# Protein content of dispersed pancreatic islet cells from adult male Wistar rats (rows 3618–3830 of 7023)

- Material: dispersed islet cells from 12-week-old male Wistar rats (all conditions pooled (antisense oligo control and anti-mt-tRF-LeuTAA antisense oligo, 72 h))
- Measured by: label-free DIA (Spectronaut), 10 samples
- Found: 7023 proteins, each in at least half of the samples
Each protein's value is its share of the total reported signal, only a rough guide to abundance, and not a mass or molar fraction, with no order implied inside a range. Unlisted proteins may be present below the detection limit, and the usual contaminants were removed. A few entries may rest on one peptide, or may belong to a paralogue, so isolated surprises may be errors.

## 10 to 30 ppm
Gene	Protein
Aasdhppt	L-aminoadipate-semialdehyde dehydrogenase-phosphopantetheinyl transferase
Abcb6	ATP-binding cassette sub-family B member 6
Abhd4	Abhydrolase domain containing 4 (Predicted)
Abi2	Abl-interactor 2
Acad10	Acyl-CoA dehydrogenase family, member 10
Adam17	Disintegrin and metalloproteinase domain-containing protein 17
Agap3	ArfGAP with GTPase domain, ankyrin repeat and PH domain 3
Akt1s1	AKT1 substrate 1
Anapc4	Anaphase-promoting complex subunit 4
Ank2	Ankyrin 2
Ankle2	Ankyrin repeat and LEM domain-containing protein 2
Apod	Apolipoprotein D
Arl15	ADP-ribosylation factor-like GTPase 15
Armc8	Armadillo repeat-containing protein 8
Atg2b	Autophagy related 2B
Atp2b4	Plasma membrane calcium-transporting ATPase 4
Atp9b	Probable phospholipid-transporting ATPase IIB
Bcs1l	BCS1-like protein
Bola1	BolA family member 1
Bop1	Ribosome biogenesis protein BOP1
Borcs7	BLOC-1-related complex subunit 7
Bri3bp	BRI3-binding protein
Bysl	Bystin
Cd44	CD44 antigen
Cdc42bpg	Non-specific serine/threonine protein kinase
Chid1	Chitinase domain-containing protein 1
Chm	Rab proteins geranylgeranyltransferase component A 1
Ciao3	Cytosolic iron-sulfur assembly component 3
Clic5	Chloride intracellular channel protein 5
Cnrip1	CB1 cannabinoid receptor-interacting protein 1
Cops7b	COP9 (Constitutive photomorphogenic) homolog, subunit 7b (Arabidopsis thaliana) (Predicted), isoform CRA_b
Copz2	Coatomer subunit zeta
Cp	Ceruloplasmin
Crbn	Protein cereblon
Creb1	Cyclic AMP-responsive element-binding protein 1
Crybg3	Crystallin beta-gamma domain containing 3
Csad	Cysteine sulfinic acid decarboxylase
Ctbs	Di-N-acetylchitobiase
Cwf19l1	CWF19-like 1, cell cycle control (S. pombe) (Predicted)
Ddx27	RNA helicase
Dennd3	DENN domain-containing 3
Dhps	Deoxyhypusine synthase
Dhx16	RNA helicase
Dip2a	Disco-interacting protein 2 homolog A
Dlgap4	Disks large-associated protein 4
Dnajb2	DnaJ heat shock protein family (Hsp40) member B2
Dnajb6	DnaJ homolog subfamily B member 6
Dnajc5	DnaJ homolog subfamily C member 5
Dnph1	5-hydroxymethyl-dUMP N-hydrolase
Dock8	Dedicator of cytokinesis 8
Ears2	Glutamyl-tRNA synthetase
Ebag9	Receptor-binding cancer antigen expressed on SiSo cells
Emc10	ER membrane protein complex subunit 10
Engase	Mannosyl-glycoprotein endo-beta-N-acetylglucosaminidase
Ephx1	Epoxide hydrolase 1
Etv6	ETS variant transcription factor 6
Evpl	Envoplakin
Exosc7	Exosome component 7
Fam177a1	Family with sequence similarity 177, member A1
Far1	Fatty acyl-CoA reductase 1
Fcho2	F-BAR domain only protein 2
Fdx1	Adrenodoxin, mitochondrial
Fmr1	Fragile X messenger ribonucleoprotein 1
Foxo1	Forkhead box protein O1
Fstl4	Follistatin-like 4
Fut11	GDP-fucose protein O-fucosyltransferase 4
Gabpa	GA repeat binding protein, alpha (Predicted)
Galc	Galactocerebrosidase
Galk1	Galactokinase 1
Gatad2b	GATA zinc finger domain-containing 2B
Gbp2	Guanylate-binding protein 2
Get4	Guided entry of tail-anchored proteins factor 4
Glmp	Glycosylated lysosomal membrane protein
Golga7	Golgin subfamily A member 7
Gprc5c	G-protein coupled receptor family C group 5 member C
Grk2	Beta-adrenergic receptor kinase 1
Gsta3	Glutathione S-transferase alpha-3
Gys1	Glycogen [starch] synthase, muscle
Herc6	HECT and RLD domain-containing E3 ubiquitin protein ligase family member 6
Htt	Huntingtin
Igbp1	Immunoglobulin-binding protein 1
Ikbkb	Inhibitor of nuclear factor kappa-B kinase subunit beta
Il6st	Interleukin-6 receptor subunit beta
Inpp4a	Inositol polyphosphate-4-phosphatase type I A
Ints13	Integrator complex subunit 13
Ints5	Integrator complex subunit 5
Ip6k1	Inositol hexakisphosphate kinase 1
Irf3	Interferon regulatory factor 3
Irf9	Interferon regulatory factor 9
Isca1	Iron-sulfur cluster assembly 1 homolog, mitochondrial
Itch	E3 ubiquitin-protein ligase
Itih2	Inter-alpha-trypsin inhibitor heavy chain 2
Lbh	Protein LBH
Letmd1	LETM1 domain-containing 1
LOC100912042	Surfeit 2
LOC691083	Thioesterase superfamily member 7
Lsm12	LSM12 homolog
Luzp1	Leucine zipper protein 1
Lyar	Cell growth-regulating nucleolar protein
Lztfl1	Leucine zipper transcription factor-like protein 1
Map6	Microtubule-associated protein 6
Mark3	MAP/microtubule affinity-regulating kinase 3
Mcam	Cell surface glycoprotein MUC18
Mettl9	Methyltransferase-like 9
Mios	Meiosis regulator for oocyte development
Mocs3	Adenylyltransferase and sulfurtransferase MOCS3
Mphosph10	U3 small nucleolar ribonucleoprotein protein MPP10
Mrpl39	Mitochondrial ribosomal protein L39
Mrpl4	Mitochondrial ribosomal protein L4
Mrps6	Mitochondrial ribosomal protein S6
Mrto4	Ribosome assembly factor mrt4
Mtap	S-methyl-5'-thioadenosine phosphorylase
Mx1	Interferon-induced GTP-binding protein Mx1
Myd88	Myeloid differentiation primary response protein MyD88
Ncbp2	Nuclear cap-binding protein subunit 2
Ndufaf3	NADH dehydrogenase [ubiquinone] 1 alpha subcomplex assembly factor 3
Ndufaf5	Arginine-hydroxylase NDUFAF5, mitochondrial
Nek7	Serine/threonine-protein kinase Nek7
Nob1	RNA-binding protein NOB1
Noc4l	Nucleolar complex protein 4 homolog
Noct	Nocturnin
Nop16	Nucleolar protein 16
Nsun4	5-methylcytosine rRNA methyltransferase NSUN4
Nudcd3	NudC domain-containing 3
Nudt3	Diphosphoinositol polyphosphate phosphohydrolase 1
Osbpl1a	Oxysterol-binding protein-related protein 1
Otud6b	Ubiquitinyl hydrolase 1
Pcm1	Pericentriolar material 1
Pdk2	[Pyruvate dehydrogenase (acetyl-transferring)] kinase isozyme 2, mitochondrial
Pdlim4	PDZ and LIM domain protein 4
Pdzd8	PDZ domain containing 8 (Predicted)
Pex19	Peroxin-19
Pex3	Peroxisomal biogenesis factor 3
Pex5	Peroxisomal targeting signal 1 receptor
Phactr4	Phosphatase and actin regulator
Pigt	Phosphatidylinositol glycan anchor biosynthesis, class T
Plod1	Procollagen-lysine,2-oxoglutarate 5-dioxygenase 1
Poglut3	Protein O-glucosyltransferase 3
Polr2e	DNA-directed RNA polymerases I, II, and III subunit RPABC1
Ppil4	Peptidyl-prolyl cis-trans isomerase
Ppp2r5d	Serine/threonine-protein phosphatase 2A 56 kDa regulatory subunit
Prcp	Prolylcarboxypeptidase
Prpf38a	Pre-mRNA-splicing factor 38A
Prpf38b	Pre-mRNA-splicing factor 38B
Prxl2a	Peroxiredoxin-like 2A
Ptbp2	Polypyrimidine tract-binding protein 2
Ptms	Parathymosin
Qpctl	Glutaminyl-peptide cyclotransferase
Qrich1	Glutamine-rich 1
Rab24	Max dimerization protein 3
Rab35	Ras-related protein Rab-35
Rab39a	RAB39, member RAS oncogene family (Predicted)
Rab4a	Ras-related protein Rab-4A
Rbm6	RNA-binding motif protein 6
Rcor1	REST corepressor 1
Reep3	Receptor expression-enhancing protein
Reps2	RALBP1-associated Eps domain-containing 2
Retsat	All-trans-13,14-dihydroretinol saturase, isoform CRA_b
RGD1566265	Similar to RIKEN cDNA 2610002M06
Ring1	E3 ubiquitin-protein ligase RING1
Rpl37a	Large ribosomal subunit protein eL43
Rprd2	Regulation of nuclear pre-mRNA domain-containing 2
Rps15	Small ribosomal subunit protein uS19
Rragc	Ras-related GTP-binding protein
Rrs1	Ribosome biogenesis regulatory protein homolog
Safb2	Uncharacterized protein
Serpina10	Protein Z-dependent protease inhibitor
Sirpa	Tyrosine-protein phosphatase non-receptor type substrate 1
Slc35e1	Solute carrier family 35 member E1
Slc7a1	High affinity cationic amino acid transporter 1
Snapin	SNARE-associated protein Snapin
Spryd4	SPRY domain-containing protein 4
St3gal1	ST3 beta-galactoside alpha-2,3-sialyltransferase 1
St8sia1	ST8 alpha-N-acetyl-neuraminide alpha-2,8-sialyltransferase 1
Stk26	Serine/threonine kinase 26
Stk4	Non-specific serine/threonine protein kinase
Supv3l1	ATP-dependent RNA helicase SUPV3L1, mitochondrial
Svil	Supervillin
Taok3	Serine/threonine-protein kinase TAO3
Tbc1d22a	TBC1 domain family, member 22a
Thoc7	THO complex subunit 7 homolog
Tmem102	Transmembrane protein 102
Tmem115	Transmembrane protein 115
Tor1a	Torsin-1A
Tp53rk	Non-specific serine/threonine protein kinase
Tpst2	Protein-tyrosine sulfotransferase 2
Tra2a	Tra2a protein
Trappc10	Trafficking protein particle complex 10
Trim5	Similar to 9230105E10Rik protein
Trip10	Cdc42-interacting protein 4
Trmt11	tRNA (guanine(10)-N(2))-methyltransferase TRMT11
Tsc22d1	TSC22 domain family protein 1
Ttc38	Tetratricopeptide repeat protein 38
Ttl	Tubulin tyrosine ligase
Tubgcp3	Gamma-tubulin complex component
Ube2j1	Ubiquitin-conjugating enzyme E2, J1
Ugt1a1	UDP-glucuronosyltransferase 1A1
Ugt8	2-hydroxyacylsphingosine 1-beta-galactosyltransferase
Uhrf1bp1	UHRF1-binding protein 1
Uhrf1bp1l	UHRF1-binding protein 1-like
Unc119b	Similar to Unc-119 protein homolog (Retinal protein 4) (RRG4) (Predicted), isoform CRA_a
Utp14a	UTP14A small subunit processome component
Vav2	Vav guanine nucleotide exchange factor 2
Vnn1	Vanin 1
Vps50	Syndetin
Wac	WW domain-containing adaptor with coiled-coil
Wdr47	WD repeat domain 47
Yes1	Tyrosine-protein kinase Yes
Yrdc	Threonylcarbamoyl-AMP synthase
Zc3h4	Zinc finger CCCH-type-containing 4
Zdhhc5	Palmitoyltransferase ZDHHC5
Zhx3	Zinc fingers and homeoboxes protein 3
Znf148	Zinc finger protein 148